Negative-mode phospholipids of human MiaPaCa2 pancreatic cancer cells

MiaPaCa2 is an established human pancreatic ductal adenocarcinoma cell line, grown here as gemcitabine-sensitive parental cells in high-glucose medium with fetal calf serum. Lipids were extracted from whole cells with methyl tert-butyl ether, and phospholipids were profiled by reversed-phase liquid chromatography and mass spectrometry in negative ion mode. Values are each species' percentage of the total measured lipid.

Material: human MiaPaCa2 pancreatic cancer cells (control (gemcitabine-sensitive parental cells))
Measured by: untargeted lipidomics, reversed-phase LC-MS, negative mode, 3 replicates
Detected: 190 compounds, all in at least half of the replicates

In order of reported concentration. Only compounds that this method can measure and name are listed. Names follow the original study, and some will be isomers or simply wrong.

{"rank": 1, "compound": "PC 16:0_18:1", "detected_in": "3/3"}
{"rank": 2, "compound": "PC 18:1_18:1", "detected_in": "3/3"}
{"rank": 3, "compound": "PS 18:0_18:1", "detected_in": "3/3"}
{"rank": 4, "compound": "PE 18:1_18:1", "detected_in": "3/3"}
{"rank": 5, "compound": "PC 16:0_16:1", "detected_in": "3/3"}
{"rank": 6, "compound": "PC O-16:0_18:1", "detected_in": "3/3"}
{"rank": 7, "compound": "PC 16:1_18:1", "detected_in": "3/3"}
{"rank": 8, "compound": "PE 16:0_18:1", "detected_in": "3/3"}
{"rank": 9, "compound": "PE 18:0_18:1", "detected_in": "3/3"}
{"rank": 10, "compound": "PE O-16:0_18:1", "detected_in": "3/3"}
{"rank": 11, "compound": "PS 16:0_18:1", "detected_in": "3/3"}
{"rank": 12, "compound": "PC 18:0_18:1", "detected_in": "3/3"}
{"rank": 13, "compound": "PS 18:1_18:1", "detected_in": "3/3"}
{"rank": 14, "compound": "PE 16:1_18:1", "detected_in": "3/3"}
{"rank": 15, "compound": "PC O-16:0_16:1", "detected_in": "3/3"}
{"rank": 16, "compound": "PC O-16:0_16:0", "detected_in": "3/3"}
{"rank": 17, "compound": "PE O-16:1_18:1", "detected_in": "3/3"}
{"rank": 18, "compound": "PE O-16:0_20:4", "detected_in": "3/3"}
{"rank": 19, "compound": "PE O-18:1_18:1", "detected_in": "3/3"}
{"rank": 20, "compound": "PE O-16:0_22:5", "detected_in": "3/3"}
{"rank": 21, "compound": "PC 18:1_20:1", "detected_in": "3/3"}
{"rank": 22, "compound": "PE 18:0_20:4", "detected_in": "3/3"}
{"rank": 23, "compound": "PE O-18:0_18:1", "detected_in": "3/3"}
{"rank": 24, "compound": "PE O-16:0_22:6", "detected_in": "3/3"}
{"rank": 25, "compound": "PC 16:0_16:0", "detected_in": "3/3"}
{"rank": 26, "compound": "PE 16:0_16:1", "detected_in": "3/3"}
{"rank": 27, "compound": "CL 16:0_18:0_18:0_22:0", "detected_in": "3/3"}
{"rank": 28, "compound": "CL 16:1_18:1_16:1_18:1", "detected_in": "3/3"}
{"rank": 29, "compound": "PS 18:1_22:1", "detected_in": "3/3"}
{"rank": 30, "compound": "PS 18:0_22:6", "detected_in": "3/3"}
{"rank": 31, "compound": "PC 14:0_16:0", "detected_in": "3/3"}
{"rank": 32, "compound": "PC O-18:1_18:1", "detected_in": "3/3"}
{"rank": 33, "compound": "PC 18:1_18:2", "detected_in": "3/3"}
{"rank": 34, "compound": "PE O-16:1_20:4", "detected_in": "3/3"}
{"rank": 35, "compound": "PE 18:1_20:4", "detected_in": "3/3"}
{"rank": 36, "compound": "PS 18:1_24:1", "detected_in": "3/3"}
{"rank": 37, "compound": "PS 18:0_22:5", "detected_in": "3/3"}
{"rank": 38, "compound": "PC O-18:0_18:1", "detected_in": "3/3"}
{"rank": 39, "compound": "PS 22:0_18:1", "detected_in": "3/3"}
{"rank": 40, "compound": "CL 16:1_18:1_18:1_18:1", "detected_in": "3/3"}
{"rank": 41, "compound": "PE O-16:0_16:1", "detected_in": "3/3"}
{"rank": 42, "compound": "PS 24:0_18:1", "detected_in": "3/3"}
{"rank": 43, "compound": "PC O-16:0_14:0", "detected_in": "3/3"}
{"rank": 44, "compound": "PC O-16:2_18:0", "detected_in": "3/3"}
{"rank": 45, "compound": "PC 14:0_16:1", "detected_in": "3/3"}
{"rank": 46, "compound": "PE 18:1_18:2", "detected_in": "3/3"}
{"rank": 47, "compound": "PE O-16:0_22:4", "detected_in": "3/3"}
{"rank": 48, "compound": "PE O-18:2_18:1", "detected_in": "3/3"}
{"rank": 49, "compound": "PC 16:0_17:1", "detected_in": "3/3"}
{"rank": 50, "compound": "PE O-18:0_20:4", "detected_in": "3/3"}
{"rank": 51, "compound": "PE O-16:1_22:6", "detected_in": "3/3"}
{"rank": 52, "compound": "PS 18:1_20:1", "detected_in": "2/3"}
{"rank": 53, "compound": "PC 16:1_16:1", "detected_in": "3/3"}
{"rank": 54, "compound": "CL 16:1_18:1_18:1_18:2", "detected_in": "3/3"}
{"rank": 55, "compound": "PE 18:0_22:5", "detected_in": "3/3"}
{"rank": 56, "compound": "PE O-18:0_22:6", "detected_in": "3/3"}
{"rank": 57, "compound": "PS 16:0_16:1", "detected_in": "3/3"}
{"rank": 58, "compound": "PS 18:0_20:3", "detected_in": "3/3"}
{"rank": 59, "compound": "PC 17:1_18:1", "detected_in": "3/3"}
{"rank": 60, "compound": "PE 16:0_20:4", "detected_in": "3/3"}
{"rank": 61, "compound": "PS 16:1_18:1", "detected_in": "3/3"}
{"rank": 62, "compound": "PC 14:0_14:0", "detected_in": "3/3"}
{"rank": 63, "compound": "PE O-18:1_16:1", "detected_in": "3/3"}
{"rank": 64, "compound": "PC O-16:0_20:4", "detected_in": "3/3"}
{"rank": 65, "compound": "PE 18:1_22:6", "detected_in": "3/3"}
{"rank": 66, "compound": "PE O-16:0_20:5", "detected_in": "3/3"}
{"rank": 67, "compound": "PE 18:1_20:3", "detected_in": "3/3"}
{"rank": 68, "compound": "PC 17:0_18:1", "detected_in": "3/3"}
{"rank": 69, "compound": "PC 18:1_20:4", "detected_in": "3/3"}
{"rank": 70, "compound": "PE O-16:1_16:1", "detected_in": "3/3"}
{"rank": 71, "compound": "PC O-18:0_16:0", "detected_in": "3/3"}
{"rank": 72, "compound": "CL 16:1_18:1_16:1_18:2", "detected_in": "3/3"}
{"rank": 73, "compound": "PE O-18:1_20:4", "detected_in": "3/3"}
{"rank": 74, "compound": "PS 18:0_20:4", "detected_in": "3/3"}
{"rank": 75, "compound": "PC 18:1_19:1", "detected_in": "3/3"}
{"rank": 76, "compound": "PE 18:1_22:1", "detected_in": "3/3"}
{"rank": 77, "compound": "PE 18:1_24:1", "detected_in": "3/3"}
{"rank": 78, "compound": "PE O-18:1_20:1", "detected_in": "3/3"}
{"rank": 79, "compound": "PC 16:0_18:0", "detected_in": "3/3"}
{"rank": 80, "compound": "CL 16:1_16:1_18:1_18:1", "detected_in": "3/3"}
{"rank": 81, "compound": "PE O-18:0_22:5", "detected_in": "3/3"}
{"rank": 82, "compound": "PC O-16:1_18:1", "detected_in": "3/3"}
{"rank": 83, "compound": "CL 16:0_18:1_16:1_18:1", "detected_in": "3/3"}
{"rank": 84, "compound": "PE 24:0_18:1", "detected_in": "3/3"}
{"rank": 85, "compound": "PE O-16:0_20:3", "detected_in": "3/3"}
{"rank": 86, "compound": "PE 17:1_18:1", "detected_in": "3/3"}
{"rank": 87, "compound": "PE O-16:1_18:2", "detected_in": "3/3"}
{"rank": 88, "compound": "PC 16:0_20:4", "detected_in": "3/3"}
{"rank": 89, "compound": "PC 18:1_20:3", "detected_in": "3/3"}
{"rank": 90, "compound": "PE 16:1_16:1", "detected_in": "3/3"}
{"rank": 91, "compound": "PE 17:0_18:1", "detected_in": "3/3"}
{"rank": 92, "compound": "PE O-18:1_22:6", "detected_in": "3/3"}
{"rank": 93, "compound": "PS 18:1_26:1", "detected_in": "3/3"}
{"rank": 94, "compound": "PE O-18:2_22:6", "detected_in": "3/3"}
{"rank": 95, "compound": "PC 18:1_20:2", "detected_in": "3/3"}
{"rank": 96, "compound": "PC 18:1_22:1", "detected_in": "3/3"}
{"rank": 97, "compound": "PE O-16:0_22:3", "detected_in": "3/3"}
{"rank": 98, "compound": "PS O-18:0_18:1", "detected_in": "3/3"}
{"rank": 99, "compound": "CL 18:1_18:1_18:1_18:2", "detected_in": "3/3"}
{"rank": 100, "compound": "PE O-16:1_20:5", "detected_in": "3/3"}
{"rank": 101, "compound": "PE 18:1_19:1", "detected_in": "3/3"}
{"rank": 102, "compound": "PE 18:1_22:0", "detected_in": "3/3"}
{"rank": 103, "compound": "PC O-16:1_16:0", "detected_in": "3/3"}
{"rank": 104, "compound": "PC 18:1_26:1", "detected_in": "3/3"}
{"rank": 105, "compound": "PE O-18:0_20:1", "detected_in": "3/3"}
{"rank": 106, "compound": "PC 18:1_24:1", "detected_in": "3/3"}
{"rank": 107, "compound": "CL 16:0_18:1_16:0_18:1", "detected_in": "3/3"}
{"rank": 108, "compound": "PE 18:0_20:1", "detected_in": "3/3"}
{"rank": 109, "compound": "PC 18:1_22:6", "detected_in": "3/3"}
{"rank": 110, "compound": "PC O-20:0_18:1", "detected_in": "3/3"}
{"rank": 111, "compound": "PC O-24:1_16:0", "detected_in": "3/3"}
{"rank": 112, "compound": "CL 16:1_16:1_16:1_18:1", "detected_in": "3/3"}
{"rank": 113, "compound": "CL 16:0_18:1_18:1_18:1", "detected_in": "3/3"}
{"rank": 114, "compound": "PG 16:0_18:1", "detected_in": "3/3"}
{"rank": 115, "compound": "CL 18:1_18:1_18:1_18:1", "detected_in": "3/3"}
{"rank": 116, "compound": "PE 18:0_22:4", "detected_in": "3/3"}
{"rank": 117, "compound": "PE 18:1_26:1", "detected_in": "3/3"}
{"rank": 118, "compound": "PC 16:1_18:2", "detected_in": "3/3"}
{"rank": 119, "compound": "PC O-20:1_18:1", "detected_in": "3/3"}
{"rank": 120, "compound": "PE 18:0_20:5", "detected_in": "3/3"}
{"rank": 121, "compound": "PC O-24:1_18:1", "detected_in": "3/3"}
{"rank": 122, "compound": "PE 18:1_20:5", "detected_in": "3/3"}
{"rank": 123, "compound": "PS 18:1_19:1", "detected_in": "3/3"}
{"rank": 124, "compound": "PC O-16:1_16:1", "detected_in": "3/3"}
{"rank": 125, "compound": "PC 18:1_22:5", "detected_in": "3/3"}
{"rank": 126, "compound": "PE O-18:0_20:3", "detected_in": "3/3"}
{"rank": 127, "compound": "PC O-18:2_18:1", "detected_in": "3/3"}
{"rank": 128, "compound": "PC O-22:1_18:1", "detected_in": "3/3"}
{"rank": 129, "compound": "PG 18:0_18:1", "detected_in": "3/3"}
{"rank": 130, "compound": "PC 18:0_20:4", "detected_in": "3/3"}
{"rank": 131, "compound": "PC 16:0_26:1", "detected_in": "3/3"}
{"rank": 132, "compound": "PC 16:0_22:6", "detected_in": "3/3"}
{"rank": 133, "compound": "PE O-16:0_17:1", "detected_in": "3/3"}
{"rank": 134, "compound": "PC O-18:0_20:4", "detected_in": "3/3"}
{"rank": 135, "compound": "PC 15:0_16:1", "detected_in": "3/3"}
{"rank": 136, "compound": "PE O-18:0_22:4", "detected_in": "3/3"}
{"rank": 137, "compound": "PC 18:0_22:5", "detected_in": "3/3"}
{"rank": 138, "compound": "PC 16:1_17:1", "detected_in": "3/3"}
{"rank": 139, "compound": "PE 16:0_16:0", "detected_in": "3/3"}
{"rank": 140, "compound": "PE 16:1_20:4", "detected_in": "3/3"}
{"rank": 141, "compound": "PE 16:1_18:2", "detected_in": "3/3"}
{"rank": 142, "compound": "PE O-17:0_18:1", "detected_in": "3/3"}
{"rank": 143, "compound": "PE 24:1_20:4", "detected_in": "3/3"}
{"rank": 144, "compound": "PC 26:0_18:1", "detected_in": "3/3"}
{"rank": 145, "compound": "PC O-18:1_22:6", "detected_in": "3/3"}
{"rank": 146, "compound": "PC 18:2_18:2", "detected_in": "3/3"}
{"rank": 147, "compound": "PE 18:0_20:3", "detected_in": "3/3"}
{"rank": 148, "compound": "PC O-16:1_14:0", "detected_in": "3/3"}
{"rank": 149, "compound": "PS 40:6", "detected_in": "2/3"}
{"rank": 150, "compound": "PC 18:0_22:6", "detected_in": "3/3"}
{"rank": 151, "compound": "PE O-24:1_18:1", "detected_in": "3/3"}
{"rank": 152, "compound": "PE O-16:1_20:3", "detected_in": "3/3"}
{"rank": 153, "compound": "PE O-16:0_16:0", "detected_in": "3/3"}
{"rank": 154, "compound": "PE O-20:1_18:1", "detected_in": "3/3"}
{"rank": 155, "compound": "PE 18:1_20:1", "detected_in": "3/3"}
{"rank": 156, "compound": "PC 16:0_24:1", "detected_in": "3/3"}
{"rank": 157, "compound": "PC 18:1_22:4", "detected_in": "3/3"}
{"rank": 158, "compound": "PC 19:0_18:1", "detected_in": "3/3"}
{"rank": 159, "compound": "PC O-16:0_20:5", "detected_in": "3/3"}
{"rank": 160, "compound": "PE 26:0_18:1", "detected_in": "3/3"}
{"rank": 161, "compound": "PC 18:1_22:2", "detected_in": "3/3"}
{"rank": 162, "compound": "CL 16:0_16:1_18:1_18:1", "detected_in": "3/3"}
{"rank": 163, "compound": "PE 14:0_16:1", "detected_in": "3/3"}
{"rank": 164, "compound": "PC O-16:0_22:4", "detected_in": "3/3"}
{"rank": 165, "compound": "PE O-24:1_20:4", "detected_in": "3/3"}
{"rank": 166, "compound": "PC 18:1_21:1", "detected_in": "3/3"}
{"rank": 167, "compound": "PE 22:1_20:4", "detected_in": "3/3"}
{"rank": 168, "compound": "PE 18:1_22:2", "detected_in": "3/3"}
{"rank": 169, "compound": "PC O-26:1_16:0", "detected_in": "3/3"}
{"rank": 170, "compound": "PC 16:1_20:4", "detected_in": "3/3"}
{"rank": 171, "compound": "PC 40:4", "detected_in": "3/3"}
{"rank": 172, "compound": "PC O-18:0_22:6", "detected_in": "3/3"}
{"rank": 173, "compound": "PE 18:1_24:2", "detected_in": "3/3"}
{"rank": 174, "compound": "PC O-18:0_22:5", "detected_in": "3/3"}
{"rank": 175, "compound": "PC 18:1_26:2", "detected_in": "3/3"}
{"rank": 176, "compound": "PC O-18:1_22:4", "detected_in": "3/3"}
{"rank": 177, "compound": "PC 18:1_28:1", "detected_in": "3/3"}
{"rank": 178, "compound": "PE 24:0_20:4", "detected_in": "3/3"}
{"rank": 179, "compound": "PC 18:1_24:2", "detected_in": "3/3"}
{"rank": 180, "compound": "PE 26:1_20:4", "detected_in": "3/3"}
{"rank": 181, "compound": "PE 18:1_21:1", "detected_in": "3/3"}
{"rank": 182, "compound": "PC 16:1_22:6", "detected_in": "3/3"}
{"rank": 183, "compound": "PE O-22:1_20:4", "detected_in": "3/3"}
{"rank": 184, "compound": "PS 16:0_16:0", "detected_in": "3/3"}
{"rank": 185, "compound": "PC 16:0_20:5", "detected_in": "3/3"}
{"rank": 186, "compound": "PE O-18:0_16:0", "detected_in": "2/3"}
{"rank": 187, "compound": "PC O-22:0_16:0", "detected_in": "3/3"}
{"rank": 188, "compound": "PG 18:1_18:1", "detected_in": "3/3"}
{"rank": 189, "compound": "PC O-26:1_18:1", "detected_in": "3/3"}
{"rank": 190, "compound": "PE 22:0_20:4", "detected_in": "3/3"}

Phosphatidylcholines with palmitate and oleate chains lead the list, followed by oleate-rich phosphatidylserine and phosphatidylethanolamine, a typical membrane composition for cultured cells. Ether-linked phosphatidylethanolamines such as PE O-16:0_18:1 rank high, and mitochondrial cardiolipins are also present. Species with very long chains such as 26:1 or 28:1 rest on tentative annotations, and neutral lipids such as triglycerides and cholesteryl esters fall outside this negative-mode list.